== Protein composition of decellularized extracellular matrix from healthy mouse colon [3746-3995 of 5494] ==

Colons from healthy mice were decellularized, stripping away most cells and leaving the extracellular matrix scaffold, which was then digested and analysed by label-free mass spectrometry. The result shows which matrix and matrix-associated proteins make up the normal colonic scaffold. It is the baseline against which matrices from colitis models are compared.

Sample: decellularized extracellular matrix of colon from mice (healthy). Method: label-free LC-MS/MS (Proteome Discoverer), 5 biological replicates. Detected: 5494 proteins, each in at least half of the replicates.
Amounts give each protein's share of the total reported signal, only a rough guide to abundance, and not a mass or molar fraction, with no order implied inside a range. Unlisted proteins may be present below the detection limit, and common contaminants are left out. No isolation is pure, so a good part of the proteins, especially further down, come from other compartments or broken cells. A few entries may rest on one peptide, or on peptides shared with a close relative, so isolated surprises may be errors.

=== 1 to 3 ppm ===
Abcb1b: usual location: cell membrane and apical cell membrane; Abcg1: usual location: endoplasmic reticulum and Golgi; Abi1: usual location: cytoplasm and nucleus; Abl1: usual location: cytoplasm and cytoskeleton; Acad8: usual location: mitochondrion; Acot7: usual location: cytoplasm and cytosol; Acot9: usual location: mitochondrion; Acss1: usual location: mitochondrion; Actr3b: usual location: cytoplasm and cytoskeleton; Actr5: usual location: nucleus; Adck5: usual location: membrane; Adcy3: usual location: cell membrane and cell projection; Aim2: usual location: cytoplasm and inflammasome; Aipl1: usual location: cytoplasm and nucleus; Amot: usual location: cell junction and tight junction; Ap1g2: usual location: Golgi and cytoplasmic vesicle membrane; Apoa1: usual location: secreted; Aqr: usual location: nucleus and nucleoplasm; Arl15; Arl6ip1: usual location: endomembrane system and endoplasmic reticulum; Asah1: usual location: lysosome and secreted; Ascc1: usual location: nucleus; Asph: usual location: endoplasmic reticulum and sarcoplasmic reticulum membrane; Atf7: usual location: nucleus and nucleoplasm; Atp2c1: usual location: Golgi; Atp5mj: usual location: mitochondrion.
Atp6v0a2: usual location: cell membrane and endosome membrane; Atxn1l: usual location: nucleus and cell projection; Aurkb: usual location: nucleus and chromosome; Babam1: usual location: cytoplasm and nucleus; Bank1; Bdp1: usual location: nucleus; Blzf1: usual location: Golgi; Bok: usual location: mitochondrion and endoplasmic reticulum; Capg: usual location: nucleus and cytoplasm; Casp8: usual location: cytoplasm and nucleus; Ccdc85b: usual location: nucleus and cytoplasm; Cd47: usual location: cell membrane; Cd48: usual location: cell membrane and membrane raft; Cetn2: usual location: cytoplasm and cytoskeleton; Churc1; Ciao2b: usual location: nucleus and cytoplasm; Cit: usual location: cytoplasm; Clock: usual location: nucleus and cytoplasm; Cnpy2: usual location: endoplasmic reticulum; Coa7: usual location: mitochondrion; Cops3: usual location: cytoplasm and nucleus; Crispld2: usual location: secreted; Crk: usual location: cytoplasm and cell membrane; Crtac1: usual location: secreted and extracellular space; Cstf1: usual location: nucleus; Cxcl14: usual location: secreted.
Cyp4v2: usual location: endoplasmic reticulum; Dach1: usual location: nucleus; Dapk2: usual location: cytoplasm and cytoplasmic vesicle; Dcun1d5: usual location: nucleus and cytoplasm; Ddx51: usual location: nucleus and nucleolus; Dnajc11: usual location: mitochondrion; Dnm1: usual location: cell membrane and membrane; Dtx2: usual location: cytoplasm and nucleus; Dut: usual location: nucleus; Dynlt1: usual location: Golgi and cytoplasm; E2f4: usual location: nucleus; Echs1: usual location: mitochondrion; Eif3l: usual location: cytoplasm; Ell2: usual location: nucleus; Endog: usual location: mitochondrion; Epc1: usual location: nucleus and cytoplasm; Epm2aip1: usual location: endoplasmic reticulum; Exosc1: usual location: nucleus and nucleolus; Exosc6: usual location: cytoplasm and nucleus; Fam171a2: usual location: membrane; Fam3d: usual location: secreted; Fgd4: usual location: cytoplasm and cytoskeleton; Fgd6: usual location: cytoplasm and cytoskeleton; Fiz1: usual location: cytoplasm and nucleus; Foxf2: usual location: nucleus; Frmd4b: usual location: cytoplasm and cytoskeleton.
Frs2: usual location: membrane; Fxyd1: usual location: cell membrane and sarcolemma; G3bp2: usual location: cytoplasm and stress granule; Gadd45gip1: usual location: mitochondrion and nucleus; Gimap5: usual location: lysosome and endosome; Gorasp1: usual location: Golgi; Gpatch1; Gpc4: usual location: cell membrane and secreted; Gpx8: usual location: membrane; Gramd4: usual location: mitochondrion and endoplasmic reticulum; Grpel1: usual location: mitochondrion; Gtf2e1: usual location: nucleus; Gtpbp2; Gys1; H2-Q10: usual location: membrane; Heatr5b: usual location: cytoplasm and perinuclear region; Hmces: usual location: chromosome; Hmga1: usual location: nucleus and chromosome; Hsd17b4: usual location: peroxisome; Hspa4l: usual location: cytoplasm and nucleus; Ifi30: usual location: secreted and lysosome; Ift122: usual location: cell projection and cilium; Ift22: usual location: cell projection and cilium; Igf2r: usual location: Golgi and endosome membrane; Ighv3-6; Ing4: usual location: nucleus.
Ing5: usual location: nucleus and chromosome; Kank4: usual location: cytoplasm; Khnyn; Klhl6; Kpna1: usual location: cytoplasm and nucleus; Lpcat1: usual location: endoplasmic reticulum and Golgi; Lpgat1: usual location: endoplasmic reticulum; Lrrc1: usual location: cytoplasm and membrane; Lsm4: usual location: nucleus; Ltv1; Lxn: usual location: cytoplasm; Map2k5: usual location: cytoplasm; Map3k2: usual location: cytoplasm and nucleus; Marchf7: usual location: cytoplasm; Mavs: usual location: mitochondrion and peroxisome; Mbl1: usual location: secreted; Mecr: usual location: mitochondrion; Med25: usual location: nucleus; Mettl16: usual location: nucleus and cytoplasm; Mfap1a: usual location: nucleus; Mia2: usual location: endoplasmic reticulum; Mpc2: usual location: mitochondrion; Mrpl15: usual location: mitochondrion; Mrpl3: usual location: mitochondrion; Mrpl36: usual location: mitochondrion; Mrpl4: usual location: mitochondrion.
Mrpl45: usual location: mitochondrion; Mrps14: usual location: mitochondrion; Mrps34: usual location: mitochondrion; Msto1: usual location: mitochondrion and cytoplasm; Myl1; Myrip: usual location: cytoplasm and perinuclear region; Nabp1: usual location: nucleus; Ndufb9: usual location: mitochondrion; Ndufs8: usual location: mitochondrion; Neil1: usual location: cytoplasm and cytoskeleton; Nelfcd: usual location: nucleus; Nme7: usual location: cytoplasm and cytoskeleton; Nr1h2: usual location: nucleus; Oga: usual location: cytoplasm and nucleus; Opa3: usual location: mitochondrion; Osbp2: usual location: membrane and cytoplasmic vesicle; Osbpl9: usual location: late endosome membrane and Golgi; Ostf1: usual location: cytoplasm; P01655 (Ig kappa chain V-III region PC 7132); P3h2: usual location: endoplasmic reticulum and sarcoplasmic reticulum; P4ha1: usual location: endoplasmic reticulum; Pald1: usual location: cytoplasm and cytosol; Parp10: usual location: cytoplasm and nucleus; Pcnp: usual location: nucleus; Pde4a: usual location: cytoplasm and cytosol; Pde6d: usual location: cytoplasm and cytosol.
Pex1: usual location: cytoplasm and cytosol; Pex3: usual location: peroxisome; Phf2: usual location: nucleus and nucleolus; Pias4: usual location: nucleus and pml body; Pitpnb: usual location: Golgi and endoplasmic reticulum; Pla2g4c: usual location: nucleus and nucleoplasm; Plac8; Plekhg2; Plk1: usual location: nucleus and chromosome; Pls1: usual location: cytoplasm and cell projection; Pnpla2: usual location: lipid droplet and cell membrane; Pold3: usual location: cytoplasm and nucleus; Ppp2r5e: usual location: cytoplasm; Ppp3r1: usual location: cytoplasm and cytosol; Ppp6r1: usual location: cytoplasm; Prmt3: usual location: cytoplasm and cytosol; Prnp: usual location: cell membrane and Golgi; Prorsd1; Prpf4: usual location: nucleus; Psap: usual location: secreted and lysosome; Pstk; Ptp4a3: usual location: cell membrane and early endosome; Ptpn11: usual location: cytoplasm; Q8CDN1 (Uncharacterized protein C3orf20 homolog): usual location: membrane; Rabl2; Racgap1: usual location: nucleus and cytoplasm.
Rassf1: usual location: cytoplasm and cytoskeleton; Rbm3: usual location: nucleus and cytoplasm; Rbms2: usual location: nucleus; Rbpms2: usual location: cytoplasm and nucleus; Rbx1: usual location: cytoplasm and nucleus; Rc3h1: usual location: cytoplasm and p-body; Rcan3; Rdh14; Rimklb: usual location: cytoplasm; Rims1: usual location: cell membrane and synapse; Riok1: usual location: cytoplasm and cytosol; Rnd3: usual location: Golgi; Rnf34: usual location: cell membrane and endomembrane system; Rreb1: usual location: nucleus; Rsph3b: usual location: cytoplasm and cytoskeleton; S100a8: usual location: secreted and cytoplasm; Saraf: usual location: endoplasmic reticulum; Scaf1: usual location: nucleus; Scg2: usual location: secreted; Septin8: usual location: cytoplasm and cytoskeleton; Setd1a: usual location: nucleus and chromosome; Sf3a2: usual location: nucleus; Sfxn1: usual location: mitochondrion; Sidt2: usual location: lysosome and cell membrane; Slc25a10: usual location: mitochondrion; Slc25a22: usual location: mitochondrion.
Slc4a1: usual location: cell membrane and basolateral cell membrane; Smarcad1: usual location: nucleus and chromosome; Smg5: usual location: cytoplasm and nucleus; Snrk: usual location: nucleus; Snx11: usual location: cell membrane and endosome; Spag9: usual location: cytoplasm and perinuclear region; Spi1: usual location: nucleus; Spty2d1: usual location: nucleus and nucleolus; St14: usual location: membrane; Stag1: usual location: nucleus and chromosome; Strn3: usual location: cytoplasm and membrane; Stx8: usual location: membrane; Stxbp4: usual location: cytoplasm; Syvn1: usual location: endoplasmic reticulum; Tbc1d22a; Tbrg1: usual location: nucleus; Tchp: usual location: cytoplasm and cytoskeleton; Tec: usual location: cytoplasm and cell membrane; Timm50: usual location: mitochondrion; Tmem30a: usual location: membrane and cell membrane; Tpd52l2; Tsc1: usual location: lysosome and cytoplasm; Tsc2: usual location: lysosome and cytoplasm; Tsc22d4: usual location: nucleus and cytoplasm; Ttc23: usual location: cell projection and cilium; Ttc9c.
Tubgcp2: usual location: cytoplasm and cytoskeleton; Uchl5: usual location: cytoplasm and nucleus; Ugp2: usual location: cytoplasm; Vps26a: usual location: cytoplasm and endosome membrane; Vps52: usual location: Golgi and endosome membrane; Vrk2: usual location: cytoplasm and endoplasmic reticulum; Wars2: usual location: mitochondrion; Was: usual location: cytoplasm and cytoskeleton; Wdr1: usual location: cytoplasm and cytoskeleton; Zc3h12d: usual location: cytoplasm and p-body; Zc3h13: usual location: nucleus and nucleoplasm; Zfand2b: usual location: endoplasmic reticulum; Znf280d: usual location: nucleus; Znf445: usual location: nucleus; Znf654: usual location: nucleus; Zscan26: usual location: nucleus.